TCF4 – Transcription factor 4, Homo sapiens

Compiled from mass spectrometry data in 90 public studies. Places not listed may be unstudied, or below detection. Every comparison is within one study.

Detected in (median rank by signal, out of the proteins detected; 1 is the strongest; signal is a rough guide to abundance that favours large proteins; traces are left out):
  KCNR cells	no. 1500 of 8700 (1 study)
  MAST109 cells	no. 1700 of 8700 (1 study)
  Mast97 cells	no. 1700 of 8700 (1 study)
  SH-SY5Y cells	no. 1700 of 7300 (14 studies, middle half 1400 to 2700)
  Ewing sarcoma cells	no. 2000 of 7300 (1 study)
  D283 Med cells	no. 2300 of 9600 (1 study)
  neuroblastoma cells	no. 1800 of 3800 (1 study)
  Merkel cell carcinoma xenograft tumor (Homo sapiens with Mus musculus)	no. 3000 of 11000 (1 study)
  SK-N-BE(2)-C cells	no. 2200 of 4700 (1 study)
  SK-N-BE(2) cells	no. 2600 of 6600 (2 studies, 2200 to 3000)
  NBL-S cells	no. 2100 of 3900 (1 study)
  frontal lobe	no. 1800 of 2900 (1 study)
  HFFF-TERT fibroblasts (Homo sapiens with human cytomegalovirus)	no. 2700 of 5800 (1 study)
  BE(2)-C cells	no. 3200 of 7400 (1 study)
  1BR3-hTERT cells	no. 3200 of 7400 (1 study)
  Kasumi-1 cells	no. 2900 of 5900 (1 study)
  aortic endothelial cells	no. 3700 of 8600 (1 study)
  SET-2 cells	no. 3100 of 5900 (1 study)
  JeKo-1 cells	no. 3100 of 5500 (1 study)
  blood outgrowth endothelial cells	no. 3800 of 8300 (1 study)
  NB4 cells	no. 3200 of 6000 (1 study)
  HEL92.1.7 cells	no. 3200 of 5800 (1 study)
  cardiac endothelial cells	no. 4000 of 8400 (1 study)
  HUVEC	no. 3700 of 7300 (2 studies, 3500 to 3900)
  liver endothelial cells	no. 4000 of 8400 (1 study)
  myotubes	no. 3000 of 4800 (1 study)
  SK-N-BE(2) cells (Homo sapiens with Human alphaherpesvirus 3)	no. 3300 of 5600 (1 study)
  OCI-AML5 cells	no. 3300 of 5900 (1 study)
  embryoid bodies	no. 3000 of 4700 (1 study)
  lung endothelial cells	no. 4100 of 8500 (1 study)
  KG-1a cells	no. 3500 of 6000 (1 study)
  SEM cells	no. 4000 of 8100 (1 study)
  endothelial colony forming cells	no. 4100 of 8300 (1 study)
  brain endothelial cells	no. 4200 of 8500 (1 study)
  kidney endothelial cells	no. 4300 of 8500 (1 study)
  Ramos cells	no. 3900 of 6700 (2 studies, 3600 to 4100)
  induced pluripotent stem cells	no. 4600 of 9600 (3 studies, 3600 to 6200)
  OV81.2 cells	no. 4000 of 7200 (1 study)
  HEK293 cells	no. 4400 of 8100 (3 studies, 4000 to 6100)
  cortical organoids	no. 3800 of 6100 (1 study)
  COR-L24 cells	no. 4600 of 8500 (1 study)
  medulloblastoma	no. 4400 of 7700 (2 studies, 4100 to 4700)
  lentoid bodies	no. 4800 of 8700 (1 study)
  H460 cells	no. 4200 of 6500 (1 study)
  T-ALL cells	no. 4500 of 7500 (1 study)
  mobilized peripheral blood CD34+ cells	no. 4800 of 8300 (1 study)
  medulloblastoma tumor	no. 4800 of 8300 (1 study)
  HEK293T cells	no. 4400 of 7000 (2 studies, 3700 to 5100)
  ovarian tumor	no. 4700 of 7300 (1 study)
  U937 cells	no. 4700 of 7300 (1 study)
  CD34+ hematopoietic stem/progenitor cells	no. 4600 of 7000 (1 study)
  foreskin fibroblasts	no. 5200 of 9000 (1 study)
  OCI-Ly1 cells	no. 4900 of 7900 (1 study)
  OVCAR-3 cells	no. 4800 of 7300 (1 study)
  hippocampal graft (Homo sapiens with Mus musculus)	no. 4900 of 7600 (1 study)
  liver sinusoidal endothelial cells	no. 4700 of 6800 (1 study)
  iPSC-derived endothelial cells	no. 4700 of 6700 (1 study)
  embryonic stem cells	no. 5500 of 9300 (2 studies, 5400 to 5600)
  OV231 cells	no. 4900 of 7200 (1 study)
  A375 cells	no. 5600 of 9000 (1 study)
  Flp-In T-REx 293 cells	no. 5400 of 8300 (1 study)
  fibroblasts (Homo sapiens with Murine respirovirus)	no. 5100 of 7300 (1 study)
  fibroblasts	no. 5100 of 7300 (1 study)
  JJN-3 cells	no. 5700 of 8400 (1 study)
  iPSC-derived cardiomyocytes	no. 6600 of 11000 (1 study)
  T-REx-293 cells	no. 6200 of 8900 (1 study)

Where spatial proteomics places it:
  nucleus	U2OS cells
  cytosol (UniProt gives nucleus)	NCI-H1975 cells

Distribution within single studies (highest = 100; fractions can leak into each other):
  autonomic ganglia cancer cell lines 100, haematopoietic and lymphoid cancer cell lines 62, bone cancer cell lines 37, soft tissue cancer cell lines 24, down to pancreas cancer cell lines 2
  HCC38 cells 100, SUM149PT cells 57, HCC1143 cells 47, MDA-MB-157 cells 33, down to HCC1419 cells 15
  Kasumi-1 cells 100, NB4 cells 93, SET-2 cells 93, SD-1 cells 89, down to ML-2 cells 43

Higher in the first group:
  14 days of differentiation (PBS) vs undifferentiated [human neural stem cells differentiated in culture for 14 days vs human neural stem cells in culture]: quantified only in PBS (n=3)
  MG132 (from 2 h after infection) vs no MG132, in vaccinia virus infection at 12 h [human HFFF-TERT fibroblasts]: 2.3x (n=3)
  squamous cell carcinoma vs adenocarcinoma [early-stage non-small cell lung cancer tumours]: 1.6x (n=32)
  large cell neuroendocrine carcinoma vs adenocarcinoma [early-stage non-small cell lung cancer tumours]: 1.6x (n=10)
  TGFb vs serum-free medium alone [human LX2 hepatic stellate cells]: 2.1x (n=3)
  TGF-β1 vs untreated [human LX-2 hepatic stellate cell line lysates]: 4x (n=6)
  day 120 vs day 40 in hSYN1::dTomato+ neurons [hSYN1::dTomato-positive cells FACS-sorted from telencephalic organoids grown from human H9 dual reporter stem cells]: 2.8x (n=3)
  100 nM carfilzomib (4 h) vs DMSO [human OPM2 multiple myeloma cells]: 1.5x (n=3)

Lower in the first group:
  osteogenic induction for 14 days vs growth medium (day 0), mock control cells [human ASC/TERT1 adipose-derived mesenchymal stem cells carrying an empty vector]: 1.7x (n=3)
  osteogenic induction for 14 days vs growth medium (day 0), control shRNA cells [human ASC/TERT1 adipose-derived mesenchymal stem cells carrying a control shRNA vector]: 1.8x (n=3)
  YRDC knockdown vs control knockdown, both in high threonine medium [human GSC456 glioblastoma stem cells]: 1.3x (n=4)
  BI03058451 (1 µM, 24 h) vs DMSO [human HEK293 cells]: 2x (n=3)
  cycloheximide (100 µg/ml, 24 h) vs DMSO [human HEK293 cells]: 1.9x (n=3)
  CC-885 (1 µM, 24 h) vs DMSO [human HEK293 cells]: 2x (n=3)
  doxycycline-induced SPG7 E409Q vs uninduced (DMSO) [human HEK cells with inducible His-tagged SPG7]: 1.6x (n=5)
  14 days on 2D polystyrene vs day 0 [CD34-positive hematopoietic stem cells from mobilized peripheral blood of healthy donors, expanded in vitro]: 3.4x (n=4)
  14 days on 3D PDMS scaffolds vs day 0 [CD34-positive hematopoietic stem cells from mobilized peripheral blood of healthy donors, expanded in vitro]: 3.5x (n=4)
  vaccinia virus 4 h vs 18 h mock [human HFFF-TERT fibroblasts]: 1.5x (n=3)
  vaccinia virus 6 h vs 18 h mock [human HFFF-TERT fibroblasts]: 1.5x (n=3)
  vaccinia virus 8 h vs 18 h mock [human HFFF-TERT fibroblasts]: 1.8x (n=3)
  vaccinia virus 12 h vs 18 h mock [human HFFF-TERT fibroblasts]: 2.1x (n=3)
  vaccinia virus 18 h vs 18 h mock [human HFFF-TERT fibroblasts]: 2.6x (n=3)
  10 mM FAC vs untreated [human Huh7 hepatoma cells]: 2.3x (n=4)
  1 mM FAC with copper vs untreated [human Huh7 hepatoma cells]: 1.8x (n=4)
  10 mM FAC with copper vs untreated [human Huh7 hepatoma cells]: 1.7x (n=4)
  Inflachromene (5 days) vs untreated [proliferative early-passage human IMR90 lung fibroblasts]: 2.5x (n=3)
  serum starvation (0.01% FBS, 1 day) vs complete medium [proliferative early-passage human IMR90 lung fibroblasts]: 1.6x (n=3)
  induced hepatocytes vs iPSCs, both control [induced hepatocytes differentiated from human iPSCs in culture vs human induced pluripotent stem cells]: quantified only in iPSC control (n=5)
  day 17 of differentiation vs day 0 [human induced pluripotent stem cells differentiated into keratinocytes in culture]: quantified only in Day 0 (n=5)
  CTL019 CAR-T cells (3 days) vs no CAR-T cells, non-targeting control [human JeKo-1 mantle cell lymphoma cells with CRISPR activation]: 1.9x (n=3)
  A-83-01 vs no inhibitor, both with TGFb [human LX2 hepatic stellate cells]: 1.6x (n=3)
  25% cell-free amniotic fluid vs none, both with TGFb [human LX2 hepatic stellate cells]: 1.6x (n=3)
  E14 (1 µM, 18 h) vs DMSO [human MM.1S multiple myeloma cells]: 3.3x (n=4)
  IGF1 supplementation vs none, day 5 of differentiation [primary human myotubes differentiated in culture from skeletal muscle myoblasts in serum-free medium]: 1.5x (n=4)
  IGF1 supplementation vs none, day 8 of differentiation [primary human myotubes differentiated in culture from skeletal muscle myoblasts in serum-free medium]: 1.6x (n=4)
  IGF1 supplementation vs none, day 9 of differentiation [primary human myotubes differentiated in culture from skeletal muscle myoblasts in serum-free medium]: 1.7x (n=4)
  IGF1 supplementation vs none, day 10 of differentiation [primary human myotubes differentiated in culture from skeletal muscle myoblasts in serum-free medium]: 2.2x (n=4)
  day 10 vs day 1 of differentiation, with IGF1 [primary human myotubes differentiated in culture from skeletal muscle myoblasts in serum-free medium]: 3x (n=4)
  IFN-γ (48 h) vs no IFN-γ, both with negative control siRNA [human NCI-H1944 lung adenocarcinoma cells]: 1.4x (n=3)
  BCL2 inhibitor (72 h) vs DMSO [human high-grade serous ovarian cancer cells]: 1.7x (n=3)
  day 3 vs day 0 of neuronal induction, 2D culture [human ReNcell neural stem cells differentiated into neurons]: 1.8x (n=2)
  day 8 vs day 0 of neuronal induction, 2D culture [human ReNcell neural stem cells differentiated into neurons]: 2.2x (n=2)
  day 18 vs day 0 of neuronal induction, 2D culture [human ReNcell neural stem cells differentiated into neurons]: 2.8x (n=2)
  day 8 vs day 0 of neuronal induction, 3D culture [human ReNcell neural stem cells differentiated into neurons]: 1.8x (n=2)
  day 18 vs day 0 of neuronal induction, 3D culture [human ReNcell neural stem cells differentiated into neurons]: 2.7x (n=2)
  CTCF degradation by IAA (24 h) vs untreated [human SEM B-cell acute lymphoblastic leukemia cells carrying an auxin-inducible degron on CTCF]: 1.4x (n=3)
  CTCF degradation by IAA (48 h) vs untreated [human SEM B-cell acute lymphoblastic leukemia cells carrying an auxin-inducible degron on CTCF]: 1.3x (n=3)
  retinoic acid (7 days) vs vehicle [human SH-SY5Y neuroblastoma cells]: quantified only in vehicle 7 d (n=3)
  FT671 vs DMSO, undifferentiated [human SH-SY5Y neuroblastoma cells]: 1.7x (n=3)
  differentiation for 10 days vs undifferentiated, wild type [human SH-SY5Y neuroblastoma cells]: 2.2x (n=3)
  VZV infection (48 h) vs uninfected [human SK-N-BE2 neuroblastoma cells]: 2.1x (n=12)

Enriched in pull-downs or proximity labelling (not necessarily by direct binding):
  MYB ChIP vs IgG ChIP, both dTAG-treated [ChIP pull-downs of crosslinked chromatin from human Jurkat cells]: quantified only in dTAG MYB (n=4)
  GFP-LSD1 pull-down vs control pull-down [anti-GFP pull-downs from nuclear extracts of human K562 cells]: 3.1x (n=3)
  wild-type consensus motif bait vs mutated consensus motif bait [DNA-bait pull-downs from extracts of human acute leukemia cells]: quantified only in consensus wild-type (n=4)
  HA-NPHP4 wild-type pull-down vs HA-GFP alone [anti-HA pull-downs from human SK-N-BE2 neuroblastoma cells expressing HA-tagged proteins]: quantified only in NPHP4 WT (n=4)
  HA-NPHP4 S862N pull-down vs HA-GFP alone [anti-HA pull-downs from human SK-N-BE2 neuroblastoma cells expressing HA-tagged proteins]: quantified only in NPHP4 S862N (n=4)

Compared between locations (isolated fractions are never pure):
  hSYN1::dTomato+ neurons vs SOX2::EGFP+ progenitors at day 90 [Homo sapiens]: 1.4x higher (n=3)
  hSYN1::dTomato+ neurons vs SOX2::EGFP+ progenitors at day 120 [Homo sapiens]: 1.6x higher (n=3)

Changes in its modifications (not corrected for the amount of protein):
  S140 phosphorylation (P15884): 10% serum (10 min) vs untreated [human ML-1 cells]: 43x higher (n=4)
  S318 phosphorylation (P15884): DYRK1A(WT)-SFB overexpression vs parental [human RPE-1 retinal pigment epithelial cells]: 2x lower (n=4)
  S515 phosphorylation (P15884): monkeypox virus infection (24 h) vs mock [human foreskin fibroblast HFF-1 cells]: 2.9x lower (n=5)
  S515 phosphorylation (P15884): 2 µM rosiglitazone vs solvent control [differentiated human SGBS adipocytes at day 12]: 2.3x lower (n=4)
  S515 phosphorylation (P15884): differentiated adipocytes (solvent) vs preadipocytes [differentiated human SGBS adipocytes at day 12 vs human SGBS preadipocytes]: 2.1x lower (n=4)
  S87 phosphorylation (P15884): 10% serum (10 min) vs untreated [human cardiac myocytes (HCM) in culture]: 6.4x lower (n=4)
  S92 phosphorylation (P15884): 30 min anti-IgM stimulation vs unstimulated, both with DMSO solvent [human BL-2 Burkitt lymphoma cells]: 1.4x higher (n=2)
  S92 phosphorylation (P15884): 10% serum (10 min) vs untreated [human cardiac myocytes (HCM) in culture]: 4.1x higher (n=4)
  Y201 phosphorylation (P15884): 10% serum (10 min) vs untreated [human cardiac myocytes (HCM) in culture]: 11x lower (n=4)